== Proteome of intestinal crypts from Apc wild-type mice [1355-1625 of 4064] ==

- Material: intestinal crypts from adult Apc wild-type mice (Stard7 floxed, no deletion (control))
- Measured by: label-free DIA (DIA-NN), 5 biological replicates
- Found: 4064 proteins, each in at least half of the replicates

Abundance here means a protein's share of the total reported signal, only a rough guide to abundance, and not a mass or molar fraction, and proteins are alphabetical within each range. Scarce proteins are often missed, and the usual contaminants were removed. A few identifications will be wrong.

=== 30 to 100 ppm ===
4931406C07Rik (RIKEN cDNA 4931406C07 gene); Aamdc (Mth938 domain-containing protein); Abhd11 (sn-1-specific diacylglycerol lipase ABHD11); Abr (Active breakpoint cluster region-related protein); Acp2 (Lysosomal acid phosphatase); Acsm3 (Acyl-coenzyme A synthetase ACSM3, mitochondrial); Acss1 (Acetyl-coenzyme A synthetase 2-like, mitochondrial); Acss2 (Acetyl-coenzyme A synthetase, cytoplasmic); Actr2 (Actin-related protein 2); Add3 (Gamma-adducin); Aga (N(4)-(beta-N-acetylglucosaminyl)-L-asparaginase); Agpat4 (1-acyl-sn-glycerol-3-phosphate acyltransferase delta); Ahsg (Alpha-2-HS-glycoprotein); Ak1 (Adenylate kinase isoenzyme 1); Akap9 (A-kinase anchor protein 9); Akr1e2 (1,5-anhydro-D-fructose reductase).
Aldh1l1 (Cytosolic 10-formyltetrahydrofolate dehydrogenase); Aldh4a1 (Delta-1-pyrroline-5-carboxylate dehydrogenase, mitochondrial); Anxa11 (Annexin A11); Apeh (Acylamino-acid-releasing enzyme); Arglu1 (Arginine and glutamate-rich protein 1); Arhgap21 (Rho GTPase-activating protein 21); Arhgap32 (Rho GTPase-activating protein 32); Arhgef7 (Rho guanine nucleotide exchange factor 7); Arl3 (ADP-ribosylation factor-like protein 3); Arpc3 (Actin-related protein 2/3 complex subunit 3); Atad1 (Outer mitochondrial transmembrane helix translocase); Atp12a (Potassium-transporting ATPase alpha chain 2); Atp1b1 (Sodium/potassium-transporting ATPase subunit beta-1); Atp6v1f (V-type proton ATPase subunit F); Atp6v1g1 (V-type proton ATPase subunit G 1); Aurkaip1 (Small ribosomal subunit protein mS38).
Bacc1 (BPTF-associated chromatin complex component 1); Blvra (Biliverdin reductase A); Bub3 (Mitotic checkpoint protein BUB3); Camk1d (Calcium/calmodulin-dependent protein kinase type 1D); Caprin1 (Caprin-1); Carmil1 (F-actin-uncapping protein LRRC16A); Cbr4 (3-oxoacyl-[acyl-carrier-protein] reductase); Ccdc22 (Coiled-coil domain-containing protein 22); Ccdc6 (Coiled-coil domain-containing protein 6); Ccl6 (C-C motif chemokine 6); Ccny (Cyclin-Y); Cdc40 (Pre-mRNA-processing factor 17); Cdc42ep4 (Cdc42 effector protein 4); Cdc73 (Parafibromin); Cdx2 (Homeobox protein CDX-2); Chchd6 (MICOS complex subunit Mic25).
Chmp4c (Charged multivesicular body protein 4c); Chmp5 (Charged multivesicular body protein 5); Clic1 (Chloride intracellular channel protein 1); Cmc2 (COX assembly mitochondrial protein 2 homolog); Cndp2 (Cytosolic non-specific dipeptidase); Coa6 (Cytochrome c oxidase assembly factor 6 homolog); Cog1 (Conserved oligomeric Golgi complex subunit 1); Copb1 (Coatomer subunit beta); Coq4 (Ubiquinone biosynthesis protein COQ4 homolog, mitochondrial); Crk (Adapter molecule crk); Cst3 (Cystatin-C); Ctps2 (CTP synthase 2); Cttnbp2nl (CTTNBP2 N-terminal-like protein); Cwc22 (Pre-mRNA-splicing factor CWC22 homolog); Cxadr (Coxsackievirus and adenovirus receptor homolog); Cyfip1 (Cytoplasmic FMR1-interacting protein 1).
Cyp51a1 (Lanosterol 14-alpha demethylase); Daam1 (Disheveled-associated activator of morphogenesis 1); Dag1 (Dystroglycan 1); Dap (Death-associated protein 1); Dapk3 (Death-associated protein kinase 3); Dbt (Lipoamide acyltransferase component of branched-chain alpha-keto acid dehydrogenase complex, mitochondrial); Dctn4 (Dynactin subunit 4); Ddt (D-dopachrome decarboxylase); Ddx19a (ATP-dependent RNA helicase DDX19A); Ddx39b (Spliceosome RNA helicase Ddx39b); Ddx46 (Probable ATP-dependent RNA helicase DDX46); Dhrs4 (Dehydrogenase/reductase SDR family member 4); Dnajc3 (DnaJ homolog subfamily C member 3); Dusp3 (Dual specificity protein phosphatase 3); Edf1 (Endothelial differentiation-related factor 1); Eea1 (Early endosome antigen 1).
Eif3i (Eukaryotic translation initiation factor 3 subunit I); Eif4g1 (Eukaryotic translation initiation factor 4 gamma 1); Epcam (Epithelial cell adhesion molecule); Erap1 (Endoplasmic reticulum aminopeptidase 1); Erbin (Erbin); Erlin2 (Erlin-2); Ewsr1 (RNA-binding protein EWS); Exosc1 (Exosome complex component CSL4); Exosc4 (Exosome complex component RRP41); Exph5 (Exophilin-5); Fam110c (Protein FAM110C); Fam98c (Family with sequence similarity 98, member C); Fetub (Fetuin-B); Foxk1 (Forkhead box protein K1); Frg1 (Protein FRG1); Fus (RNA-binding protein FUS).
Gcc2 (GRIP and coiled-coil domain-containing protein 2); Gcg (Pro-glucagon); Gimap4 (GTPase IMAP family member 4); Gins3 (DNA replication complex GINS protein PSF3); Glod4 (Glyoxalase domain-containing protein 4); Gnas (Guanine nucleotide-binding protein G(s) subunit alpha isoforms short); Gnb2 (Guanine nucleotide-binding protein G(I)/G(S)/G(T) subunit beta-2); Golga2 (Golgin subfamily A member 2); Golga4 (Golgin subfamily A member 4); Gorab (RAB6-interacting golgin); Gpaa1 (GPI-anchor transamidase component GPAA1); Gpc4 (Glypican-4); Grn (Progranulin); Gsdmd (Gasdermin-D); Gstt1 (Glutathione S-transferase theta-1); Hars1 (Histidine--tRNA ligase, cytoplasmic).
Hdgf (Hepatoma-derived growth factor); Hgfac (Hepatocyte growth factor activator serine protease); Higd1a (HIG1 domain family member 1A, mitochondrial); Hnf1a (Hepatocyte nuclear factor 1-alpha); Hnrnph2 (Heterogeneous nuclear ribonucleoprotein H2); Hook1 (Protein Hook homolog 1); Hsd17b10 (3-hydroxyacyl-CoA dehydrogenase type-2); Hsd3b3 (3 beta-hydroxysteroid dehydrogenase/Delta 5-->4-isomerase type 3); Hspg2 (Basement membrane-specific heparan sulfate proteoglycan core protein); Htatsf1 (17S U2 SnRNP complex component HTATSF1); Igf2bp2 (Insulin-like growth factor 2 mRNA-binding protein 2); Igkv12-41 (Immunoglobulin kappa chain variable 12-41); Ildr1 (Immunoglobulin-like domain-containing receptor 1); Ilf3 (Interleukin enhancer-binding factor 3); Impa1 (Inositol monophosphatase 1); Impdh2 (Inosine-5'-monophosphate dehydrogenase 2).
Itga2 (Integrin alpha-2); Kiaa2013 (Uncharacterized protein KIAA2013); Kif13b (Kinesin family member 13B); Kng1 (Kininogen-1); Larp1 (La-related protein 1); Larp4 (La-related protein 4); Lbr (Delta(14)-sterol reductase LBR); Lclat1 (Lysocardiolipin acyltransferase 1); Lgr4 (Leucine-rich repeat-containing G-protein coupled receptor 4); Lrpprc (Leucine-rich PPR motif-containing protein, mitochondrial); Lsm12 (Protein LSM12); Lsm3 (U6 snRNA-associated Sm-like protein LSm3); Luc7l2 (Putative RNA-binding protein Luc7-like 2); Lzts2 (Leucine zipper putative tumor suppressor 2); Map2k1/Map2k2 (Dual specificity mitogen-activated protein kinase kinase 1); Map2k4 (Dual specificity mitogen-activated protein kinase kinase 4).
Map4 (Microtubule-associated protein 4); Marcks (Myristoylated alanine-rich C-kinase substrate); Mbnl2/Mbnl1 (Muscleblind-like protein 2); Mcm6 (DNA replication licensing factor MCM6); Mcpt1 (Mast cell protease 1); Mia2 (Melanoma inhibitory activity protein 2); Micu1 (Calcium uptake protein 1, mitochondrial); Mogs (Mannosyl-oligosaccharide glucosidase); Mrpl13 (Large ribosomal subunit protein uL13m); Mrpl22 (Large ribosomal subunit protein uL22m); Mrpl24 (Large ribosomal subunit protein uL24m); Mrpl3 (Large ribosomal subunit protein uL3m); Mrpl41 (Large ribosomal subunit protein mL41); Mrpl45 (Large ribosomal subunit protein mL45); Mrpl57 (Large ribosomal subunit protein mL63); Mrps15 (Small ribosomal subunit protein uS15m).
Mrps17 (Small ribosomal subunit protein uS17m); Mrps18b (Small ribosomal subunit protein mS40); Mtch2 (Mitochondrial carrier homolog 2); Mtfr1l (Mitochondrial fission regulator 1-like); Muc3 (Mucin 3, intestinal); Mydgf (Myeloid-derived growth factor); Ndufa10 (NADH dehydrogenase [ubiquinone] 1 alpha subcomplex subunit 10, mitochondrial); Ndufb3 (NADH dehydrogenase [ubiquinone] 1 beta subcomplex subunit 3); Ndufb8 (NADH dehydrogenase [ubiquinone] 1 beta subcomplex subunit 8, mitochondrial); Nectin2 (Nectin-2); Nedd4 (E3 ubiquitin-protein ligase NEDD4); Nmral1 (NmrA-like family domain-containing protein 1); Nmt1 (Glycylpeptide N-tetradecanoyltransferase 1); Nob1 (RNA-binding protein NOB1); Nostrin (Nostrin); Nqo1 (NAD(P)H dehydrogenase [quinone] 1).
Nsf (Vesicle-fusing ATPase); Nup107 (Nuclear pore complex protein Nup107); Nup50 (Nuclear pore complex protein Nup50); Oxct1 (Succinyl-CoA:3-ketoacid coenzyme A transferase 1, mitochondrial); P2rx4 (P2X purinoceptor 4); Pacsin2 (Protein kinase C and casein kinase substrate in neurons protein 2); Pard6b (Partitioning defective 6 homolog beta); Pcmt1 (Protein-L-isoaspartate(D-aspartate) O-methyltransferase); Pcyt1a (Choline-phosphate cytidylyltransferase A); Pdcd5 (Programmed cell death protein 5); Pfdn1 (Prefoldin subunit 1); Pin1 (Peptidyl-prolyl cis-trans isomerase NIMA-interacting 1); Pkp1 (Plakophilin-1); Plin3 (Perilipin-3); Plxnb2 (Plexin-B2); Pmm1/Pmm2 (Phosphomannomutase 1).
Pmpcb (Mitochondrial-processing peptidase subunit beta); Polr2i (DNA-directed RNA polymerase II subunit RPB9); Polr2l (DNA-directed RNA polymerases I, II, and III subunit RPABC5); Pom121 (Nuclear envelope pore membrane protein POM 121); Postn (Periostin); Ppfia1 (Ppfia1 protein); Ppig (Peptidyl-prolyl cis-trans isomerase G); Ppm1g (Protein phosphatase 1G); Preb (Guanine nucleotide-exchange factor SEC12); Prkaa2 (5'-AMP-activated protein kinase catalytic subunit alpha-2); Prkaca/Prkacb (cAMP-dependent protein kinase catalytic subunit alpha); Psmc2 (26S proteasome regulatory subunit 7); Pspc1 (Paraspeckle component 1); Ptpn11 (Tyrosine-protein phosphatase non-receptor type 11); Pygb (Glycogen phosphorylase, brain form); Qsox1 (Sulfhydryl oxidase 1).
Ralgapa2 (Ral GTPase-activating protein subunit alpha-2); Ranbp2 (E3 SUMO-protein ligase RanBP2); Rbm10 (RNA-binding protein 10); Rbm15 (RNA-binding protein 15); Rbm25 (RNA-binding protein 25); Rbm7 (RNA-binding protein 7); Rida (2-iminobutanoate/2-iminopropanoate deaminase); Rnf181 (E3 ubiquitin-protein ligase RNF181); Sacm1l (Phosphatidylinositol-3-phosphatase SAC1); Scarb2 (Lysosome membrane protein 2); Sec24c (Sec24-related gene family, member C (S. cerevisiae)); Serbp1 (SERPINE1 mRNA-binding protein 1); Serpinb6 (Serpin B6); Sf3b5 (Splicing factor 3B subunit 5); Shc1 (SHC-transforming protein 1); Slain2 (SLAIN motif-containing protein 2).
Slc25a12 (Electrogenic aspartate/glutamate antiporter SLC25A12, mitochondrial); Slc25a24 (Mitochondrial adenyl nucleotide antiporter SLC25A24); Slc9a3 (Sodium/hydrogen exchanger 3); Smad4 (Mothers against decapentaplegic homolog 4); Snrpa (U1 small nuclear ribonucleoprotein A); Snx1 (Sorting nexin-1); Sord (Sorbitol dehydrogenase); Specc1 (Cytospin-B); Spg7 (Mitochondrial inner membrane m-AAA protease component paraplegin); Sptlc1 (Serine palmitoyltransferase 1); Srbd1 (S1 RNA-binding domain-containing protein 1); Ss18 (Protein SSXT); Stub1 (E3 ubiquitin-protein ligase CHIP); Sult1b1 (Sulfotransferase 1B1); Surf6 (Surfeit locus protein 6); Tbc1d5 (TBC1 domain family member 5).
Tbc1d8b (TBC1 domain family member 8B); Tbcc (Tubulin-specific chaperone C); Tf (Serotransferrin); Tial1 (Nucleolysin TIAR); Tigar (Fructose-2,6-bisphosphatase TIGAR); Tkfc (Triokinase/FMN cyclase); Tlr3 (Toll-like receptor 3); Tmed10 (Transmembrane emp24 domain-containing protein 10); Tmem256 (Transmembrane protein 256); Tmem63a (Mechanosensitive cation channel TMEM63A); Tmsb10 (Thymosin beta-10); Tmsb4x (Thymosin beta-4); Tmx2 (Thioredoxin-related transmembrane protein 2); Tom1l2 (TOM1-like protein 2); Top2b (DNA topoisomerase 2-beta); Tra2b (Transformer-2 protein homolog beta).
Trip4 (Activating signal cointegrator 1); Tsg101 (Tumor susceptibility gene 101 protein); Uba1 (Ubiquitin-like modifier-activating enzyme 1); Ubqln2 (Ubiquilin-2); Ubxn1 (UBX domain-containing protein 1); Vapa (Vesicle-associated membrane protein-associated protein A); Vars1 (Valine--tRNA ligase); Vcpip1 (Deubiquitinating protein VCPIP1); Vmac (Vimentin-type intermediate filament-associated coiled-coil protein); Vwa5a (von Willebrand factor A domain-containing protein 5A); Wwp2 (NEDD4-like E3 ubiquitin-protein ligase WWP2); Zc3h15 (Zinc finger CCCH domain-containing protein 15); Zfx (Zinc finger X-chromosomal protein); Znf219 (Zinc finger protein 219); Zyx (Zyxin).